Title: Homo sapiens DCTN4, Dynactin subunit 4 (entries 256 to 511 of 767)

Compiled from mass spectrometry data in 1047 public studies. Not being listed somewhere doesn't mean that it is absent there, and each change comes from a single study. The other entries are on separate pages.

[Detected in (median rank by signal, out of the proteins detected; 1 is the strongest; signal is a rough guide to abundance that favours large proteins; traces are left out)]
• myoblasts (Homo sapiens with Zika virus)  no. 1600 of 3300 (1 study)
• aortic valve  no. 1700 of 3800 (1 study)
• SUM159PT cells  no. 2100 of 5600 (5 studies, 1900 to 4700)
• granulosa cells  no. 2000 of 5200 (2 studies, 1900 to 2100)
• anterior lens capsule  no. 2100 of 5500 (1 study)
• WPMY-1 cells  no. 1600 of 3100 (1 study)
• SW480 cells  no. 2300 of 6900 (7 studies, 1700 to 3200)
• HEK293 cells  no. 2200 of 6200 (42 studies, middle half 1800 to 2600)
• RD cells  no. 2500 of 7700 (2 studies, 2400 to 2500)
• intermediate monocytes  no. 1800 of 4100 (1 study)
• HL-60 cells  no. 2100 of 5700 (3 studies, 2000 to 3600)
• lung microvascular endothelial cells  no. 1900 of 4600 (1 study)
• HEK293 Flp-In cells  no. 2600 of 8400 (1 study)
• NCI-H1568 cells  no. 2400 of 7200 (1 study)
• U251 cells  no. 2100 of 5400 (3 studies, 2000 to 2200)
• ovarian tumor  no. 2400 of 7300 (3 studies, 2400 to 2900)
• cultured breast cell line  no. 2400 of 6900 (1 study)
• LUHMES cells  no. 1900 of 4700 (2 studies, 1500 to 2400)
• BT40 cells  no. 1900 of 4600 (1 study)
• iPSC-derived cardiomyocytes  no. 2200 of 6000 (7 studies, 1200 to 4000)
• trophectoderm-like cells  no. 2600 of 8600 (1 study)
• RT-112 cells  no. 1400 of 2600 (1 study)
• jejunal enteroids  no. 2300 of 6700 (1 study)
• coronary artery smooth muscle cells  no. 1700 of 3600 (2 studies)
• N/TERT keratinocytes  no. 2000 of 4700 (1 study)
• cultured adipocytes  no. 2200 of 6000 (1 study)
• HaCaT cells  no. 2600 of 8400 (3 studies, 2300 to 2900)
• UPMM3 cells  no. 1600 of 3200 (1 study)
• MelJuSo cells  no. 2300 of 6700 (1 study)
• bronchial epithelial cells  no. 1900 of 4600 (2 studies, 1800 to 2100)
• MDA-MB-468 cells  no. 2400 of 6700 (3 studies, 2200 to 3000)
• cerebellum  no. 1800 of 3700 (5 studies, 1400 to 1900)
• RD cells (Homo sapiens with Enterovirus A71)  no. 1500 of 2600 (1 study)
• NIH:OVCAR-3 cells  no. 2000 of 4900 (1 study)
• CD34+ hematopoietic stem/progenitor cells  no. 2400 of 7000 (1 study)
• cardiac organoids  no. 2100 of 5200 (2 studies, 1800 to 2400)
• AC16 cells  no. 2300 of 6500 (2 studies)
• monocyte-derived mature dendritic cells (Homo sapiens with Human alphaherpesvirus 1)  no. 1800 of 3900 (1 study)
• monocyte-derived mature dendritic cells (Homo sapiens with Human alphaherpesvirus 2)  no. 1800 of 3900 (1 study)
• naive T cells  no. 2100 of 5400 (1 study)
• pancreas  no. 2300 of 6200 (3 studies, 1900 to 2500)
• Purkinje cells  no. 1700 of 3400 (1 study)
• BE(2)-C cells  no. 2500 of 7400 (1 study)
• cartilage chondrocytes  no. 1600 of 3100 (1 study)
• MCF10A cells  no. 2300 of 6000 (8 studies, middle half 1900 to 2500)
• AC16 cells (Homo sapiens with Severe acute respiratory syndrome coronavirus 2)  no. 1900 of 4400 (1 study)
• SK-N-BE(2) cells (Homo sapiens with Human alphaherpesvirus 3)  no. 2200 of 5600 (1 study)
• CuFi-5 cells  no. 1800 of 3700 (1 study)
• A549 cells  no. 2400 of 6500 (24 studies, middle half 2200 to 2500)
• A549 cells (Homo sapiens with Influenza A virus)  no. 2500 of 7100 (4 studies, 1800 to 4200)
• Caki-1 cells  no. 1700 of 3400 (1 study)
• GSC456 glioblastoma stem cells  no. 2500 of 7000 (1 study)
• OKF6/TERT1 cells  no. 1900 of 4100 (1 study)
• MFM223 and MDA-MB-231 cells  no. 2500 of 6900 (1 study)
• liver sinusoidal endothelial cells  no. 2400 of 6800 (1 study)
• colon goblet cells  no. 2400 of 6800 (1 study)
• HFF-1 cells (Homo sapiens with Human betaherpesvirus 5)  no. 2100 of 5100 (1 study)
• bronchial epithelial cells (Homo sapiens with Severe acute respiratory syndrome-related coronavirus)  no. 2200 of 5400 (1 study)
• Patu-T cells  no. 1600 of 2800 (1 study)
• jejunal enterocytes  no. 2300 of 6200 (1 study)
• H4 neuroglioma cells  no. 1800 of 3500 (1 study)
• mature monocyte-derived dendritic cells  no. 1800 of 3800 (1 study)
• bronchial epithelial cells (Homo sapiens with Severe acute respiratory syndrome coronavirus 2)  no. 2200 of 5400 (1 study)
• organotypic epidermis  no. 2400 of 6700 (1 study)
• A375 cells  no. 2300 of 6000 (12 studies, middle half 2200 to 2500)
• T-REx-293 cells  no. 2500 of 7100 (2 studies, 2100 to 3000)
• kidney  no. 1900 of 3900 (5 studies, 1600 to 2000)
• PANC-1 and stellate cell co-culture  no. 1400 of 2200 (1 study)
• WM239A cells  no. 2500 of 7200 (1 study)
• VL-17A cells  no. 2400 of 6100 (1 study)
• OVSAHO cells  no. 2100 of 5000 (1 study)
• left atrium  no. 2200 of 5300 (1 study)
• HCT116 cells  no. 2300 of 5700 (28 studies, middle half 2000 to 2700)
• HaCaT cells (Homo sapiens with Human alphaherpesvirus 1)  no. 2300 of 5800 (1 study)
• HGEK-16 gingival keratinocytes (Homo sapiens with Aggregatibacter actinomycetemcomitans)  no. 1700 of 3300 (1 study)
• stratum corneum  no. 1800 of 3500 (1 study)
• keratinocytes  no. 1900 of 4000 (5 studies, 1700 to 2400)
• stem cell-derived cardiomyocyte aggregates  no. 1900 of 4000 (1 study)
• lung adenocarcinoma cells  no. 2600 of 7100 (2 studies, 2500 to 2600)
• EGI-1 cells  no. 2300 of 5800 (1 study)
• glioblastoma primary cells  no. 1700 of 3200 (1 study)
• KARPAS-45 cells  no. 1800 of 3400 (1 study)
• myospheres  no. 1500 of 2500 (1 study)
• mammary xenograft tumor (Homo sapiens with Mus musculus)  no. 2700 of 8100 (1 study)
• LOUCY cells  no. 1800 of 3600 (1 study)
• prostate cancer organoids  no. 2600 of 7100 (1 study)
• urinary bladder  no. 2100 of 4600 (1 study)
• HT-29 cells  no. 2600 of 7100 (6 studies, 2300 to 3100)
• ES-2 cells  no. 2100 of 4800 (1 study)
• RPMI-8226 cells  no. 2400 of 6200 (2 studies)
• hCMEC/D3 cells  no. 2300 of 5500 (2 studies, 1900 to 2700)
• melanoma  no. 2600 of 7300 (3 studies, 2000 to 3100)
• SW1710 cells  no. 1500 of 2500 (1 study)
• visceral adipose tissue  no. 1500 of 2300 (1 study)
• KM12L4a cells  no. 2300 of 5600 (1 study)
• germinal vesicle oocytes  no. 2400 of 6000 (1 study)
• spleen  no. 1800 of 3200 (1 study)
• 3D bone model  no. 1800 of 3300 (1 study)
• monocyte-derived mature dendritic cells  no. 1900 of 3900 (1 study)
• breast cell lines  no. 1500 of 2300 (1 study)
• left ventricle  no. 2200 of 5000 (5 studies, 1800 to 2600)
• CD4+ CAR-T cells  no. 2200 of 5100 (1 study)
• carotid artery  no. 1400 of 2200 (1 study)
• myocardium  no. 2400 of 6000 (1 study)
• myotubes  no. 1900 of 3700 (2 studies, 1700 to 2100)
• peripheral blood mononuclear cells  no. 2400 of 6100 (4 studies, 2000 to 2800)
• esophagus  no. 2400 of 5800 (3 studies, 1500 to 2700)
• MCF-7 cells  no. 2500 of 6100 (22 studies, middle half 2200 to 2900)
• SNU-C5 cells (Homo sapiens with Escherichia coli)  no. 3000 of 9100 (1 study)
• HMy2.C1R cells  no. 2800 of 7700 (1 study)
• Calu-3 cells (Homo sapiens with Severe acute respiratory syndrome coronavirus 2)  no. 2700 of 7400 (4 studies, 1700 to 3700)
• placental villi (Homo sapiens with Zika virus)  no. 1800 of 3200 (1 study)
• NBL-S cells  no. 2000 of 3900 (1 study)
• H1299 cells  no. 2700 of 7300 (3 studies, 2300 to 3400)
• RPTEC/TERT1 cells  no. 1800 of 3300 (2 studies, 1700 to 1900)
• KM12C cells  no. 2600 of 6800 (1 study)
• tumor pericytes  no. 2400 of 5600 (1 study)
• pancreatic tumor  no. 2900 of 8200 (2 studies, 2700 to 3000)
• OPM-2 cells  no. 2800 of 8100 (1 study)
• MO3.13 cells  no. 1800 of 3200 (1 study)
• Ewing sarcoma xenograft tumors (Homo sapiens with Mus musculus)  no. 2400 of 5600 (1 study)
• A375R cells  no. 2400 of 5600 (1 study)
• OECM-1 cells  no. 2600 of 6700 (1 study)
• mobilized peripheral blood CD34+ cells  no. 2900 of 8300 (1 study)
• CaOV3 cells  no. 2300 of 5000 (1 study)
• PNT1A cells  no. 2300 of 5300 (1 study)
• pluripotent stem cell-derived neurons  no. 2000 of 4100 (1 study)
• MV4-11 cells  no. 2700 of 7000 (4 studies, 2100 to 3300)
• BLM cells  no. 2800 of 7700 (1 study)
• HAP1 cells  no. 2700 of 7100 (10 studies, middle half 2500 to 2900)
• HGEK-16 gingival keratinocytes (Homo sapiens with Aggregatibacter aphrophilus with Aggregatibacter actinomycetemcomitans)  no. 1800 of 3300 (1 study)
• PC-3 cells  no. 2600 of 6600 (8 studies, middle half 2400 to 3100)
• skeletal muscle  no. 2100 of 4200 (5 studies, 1300 to 2300)
• A549 cells (Homo sapiens with Simian adenovirus Y25 with Severe acute respiratory syndrome coronavirus 2)  no. 2600 of 6400 (1 study)
• SW1463 cells  no. 3000 of 8600 (1 study)
• neutrophils  no. 1800 of 3100 (4 studies, 1400 to 2200)
• colon organoids  no. 2400 of 5400 (2 studies, 2100 to 2600)
• MOLM-13 cells  no. 2200 of 4800 (4 studies, 1500 to 3400)
• skin  no. 2000 of 3700 (7 studies, 1300 to 2800)
• JeKo-1 cells  no. 2400 of 5500 (1 study)
• tear fluid  no. 1800 of 3100 (3 studies, 1000 to 1900)
• dermis  no. 1600 of 2500 (2 studies)
• pheochromocytoma cells  no. 1900 of 3600 (1 study)
• H1792 cells  no. 1700 of 2900 (1 study)
• SK-N-BE(2)-C cells  no. 2200 of 4700 (1 study)
• T2 cells  no. 2200 of 4700 (1 study)
• leukemic stem/progenitor cells  no. 2900 of 7800 (1 study)
• NCI-H1975 cells  no. 2400 of 5500 (2 studies, 2100 to 2700)
• DKFZ-BT40 cells  no. 2400 of 5600 (1 study)
• colon submucosa/wall  no. 1800 of 3000 (1 study)
• SW620 cells  no. 2700 of 6700 (4 studies, 2300 to 3400)
• KM12SM cells  no. 2700 of 6700 (1 study)
• transplanted colon organoids  no. 2200 of 4700 (1 study)
• ventricular zone  no. 1700 of 2600 (1 study)
• pericytes  no. 2600 of 6500 (1 study)
• MDA-MB-231 cells  no. 2300 of 4800 (32 studies, middle half 1700 to 2500)
• HGEK-16 gingival keratinocytes (Homo sapiens with Aggregatibacter aphrophilus)  no. 1900 of 3300 (1 study)
• colon mucosa  no. 2200 of 4600 (2 studies, 1700 to 2700)
• WM-266-4 cells  no. 1600 of 2500 (1 study)
• MDA-MB-415 cells  no. 2100 of 4000 (1 study)
• T cells  no. 2300 of 4800 (4 studies, 1400 to 2400)
• hepatic stellate cells  no. 2600 of 6400 (1 study)
• GP2d cells  no. 2600 of 6200 (1 study)
• occipital artery  no. 2100 of 4200 (1 study)
• PEER cells  no. 1900 of 3400 (1 study)
• ACHN cells  no. 1900 of 3400 (1 study)
• SNU-C5 cells  no. 3000 of 8000 (1 study)
• NCI-H292 cells  no. 2600 of 6000 (1 study)
• HMEC-1 cells  no. 1900 of 3300 (1 study)
• ALL-SIL cells  no. 1900 of 3300 (1 study)
• KURAMOCHI cells  no. 2400 of 5100 (1 study)
• placental villi  no. 1900 of 3200 (1 study)
• bone marrow mesenchymal stem cells  no. 2500 of 5500 (2 studies, 2300 to 2700)
• PSN1 cells  no. 3200 of 8900 (1 study)
• differentiated neurons  no. 1900 of 3200 (1 study)
• neuroblastoma cells  no. 2100 of 3800 (1 study)
• SW48 cells  no. 2000 of 3400 (1 study)
• A2780 cells  no. 2900 of 7300 (3 studies, 2800 to 3300)
• NT2-D1 cells  no. 2300 of 4800 (1 study)
• SNU-423 cells  no. 2700 of 6600 (1 study)
• AsPC-1 cells  no. 2500 of 5300 (2 studies, 1700 to 3300)
• monocytes  no. 2000 of 3400 (2 studies, 1900 to 2000)
• teratoma  no. 2000 of 3400 (1 study)
• PL45 cells  no. 1700 of 2500 (1 study)
• enteroids  no. 2700 of 6300 (1 study)
• U-937 cells  no. 2700 of 6100 (4 studies, 1800 to 3500)
• H9 embryonic stem cells  no. 2300 of 4600 (1 study)
• U1 cells (Homo sapiens with Human immunodeficiency virus 1)  no. 2700 of 6400 (1 study)
• diffuse intrinsic pontine glioma cells  no. 1700 of 2600 (1 study)
• jejunal mucosa  no. 2700 of 6400 (1 study)
• lymphoma cell lines  no. 3300 of 9100 (1 study)
• SW1990 cells  no. 2900 of 7000 (1 study)
• CCRF-CEM cells  no. 2100 of 3600 (1 study)
• olfactory mucosa  no. 2000 of 3300 (1 study)
• Caco-2 cells (Homo sapiens with Severe acute respiratory syndrome coronavirus 2)  no. 2400 of 5100 (4 studies, 1700 to 2600)
• KMS-34 cells  no. 2300 of 4700 (1 study)
• osteosarcoma cells  no. 2900 of 7100 (1 study)
• HepG2 cells  no. 2800 of 6700 (17 studies, middle half 2600 to 3200)
• adipose-derived stem cells  no. 1900 of 3100 (1 study)
• C-28/I2 cells  no. 2100 of 3800 (1 study)
• iPSC-derived microglia  no. 2800 of 6700 (2 studies, 2400 to 3300)
• giant cell tumor of bone cells  no. 2900 of 7000 (1 study)
• cardiac microtissues  no. 1800 of 2800 (1 study)
• HSB-2 cells  no. 2000 of 3300 (1 study)
• SK-BR-3 cells  no. 2600 of 5700 (2 studies, 2200 to 3000)
• THP-1 cells  no. 2700 of 5900 (13 studies, middle half 2500 to 3100)
• MOLT-16 cells  no. 2000 of 3400 (1 study)
• 1BR3-hTERT cells  no. 3000 of 7400 (1 study)
• AML blasts  no. 2700 of 5800 (2 studies, 2500 to 2800)
• Caco-2 cells  no. 2500 of 5200 (5 studies, 2500 to 3600)
• CD8+ CAR-T cells  no. 2800 of 6400 (1 study)
• Hep3B2.1-7 cells  no. 2800 of 6600 (1 study)
• peripheral blood AML blasts  no. 2600 of 5500 (1 study)
• IMR-32 cells  no. 2000 of 3200 (1 study)
• THP-1 macrophages  no. 2600 of 5500 (6 studies, 1300 to 3200)
• A549-ACE2 cells (Homo sapiens with Severe acute respiratory syndrome coronavirus 2)  no. 2600 of 5700 (3 studies, 2000 to 2900)
• fibroblastic foci  no. 1800 of 2700 (1 study)
• kidney cortex  no. 2400 of 4600 (2 studies, 1900 to 2900)
• iPSC-derived cardioids  no. 2400 of 4600 (1 study)
• LNCaP AI cells  no. 2900 of 6700 (1 study)
• nasal epithelium ALI culture (Homo sapiens with Severe acute respiratory syndrome coronavirus 2)  no. 2300 of 4300 (1 study)
• LGG275 astrocytoma cells  no. 2600 of 5300 (1 study)
• embryonic stem cells  no. 3000 of 7200 (5 studies, 2200 to 3000)
• MEG-01 cells  no. 3000 of 7300 (2 studies, 2900 to 3200)
• H226 cells  no. 2000 of 3100 (1 study)
• D283 Med cells  no. 3500 of 9600 (1 study)
• LP-1 cells  no. 3200 of 8100 (1 study)
• HPB-ALL cells  no. 2000 of 3200 (1 study)
• nasal epithelium ALI culture  no. 2300 of 4300 (1 study)
• bile duct  no. 2400 of 4600 (1 study)
• Caki-2 cells  no. 2000 of 3300 (1 study)
• LS174T cells  no. 2500 of 4700 (2 studies, 2000 to 2900)
• P12-ICHIKAWA cells  no. 2100 of 3300 (1 study)
• SUP-T1 cells  no. 2000 of 3100 (1 study)
• peripheral blood leukocytes  no. 2300 of 4100 (1 study)
• HT-1080 cells  no. 2500 of 5000 (5 studies, 1100 to 3600)
• colorectal adenoma  no. 2800 of 6300 (2 studies, 2500 to 3200)
• HGEK-16 gingival keratinocytes  no. 2000 of 3100 (1 study)
• SK-OV-3 cells  no. 2500 of 4800 (3 studies, 2200 to 2800)
• A549-ACE2 cells  no. 2700 of 5700 (3 studies, 1900 to 3000)
• Calu-3 cells  no. 3100 of 7400 (2 studies, 2500 to 3700)
• brown adipocytes  no. 2000 of 3100 (1 study)
• intestinal organoid monolayers (Homo sapiens with microbial community)  no. 2900 of 6300 (1 study)
• JHOC-5 cells  no. 3000 of 6900 (2 studies, 2800 to 3200)
• peripheral blood leukemia cells  no. 2700 of 5600 (3 studies, 2500 to 3100)
• LNCaP cells  no. 2900 of 6300 (5 studies, 2200 to 3400)
• chronic lymphocytic leukemia cells  no. 2000 of 3000 (1 study)
• SK-MEL-2 cells  no. 2900 of 6600 (1 study)
• soleus muscle  no. 2500 of 4700 (2 studies, 2300 to 2600)
• podocytes  no. 2000 of 2900 (1 study)
• induced pluripotent stem cells  no. 3200 of 7700 (15 studies, middle half 2400 to 3600)
• interventricular septum  no. 2700 of 5400 (1 study)
• RCC4 cells  no. 2900 of 6300 (1 study)
• pericytes (Homo sapiens with Human immunodeficiency virus 1 with Severe acute respiratory syndrome coronavirus 2)  no. 2900 of 6500 (1 study)
• LPS141 cells  no. 3000 of 6600 (1 study)
• oral squamous cell carcinoma  no. 2500 of 4600 (1 study)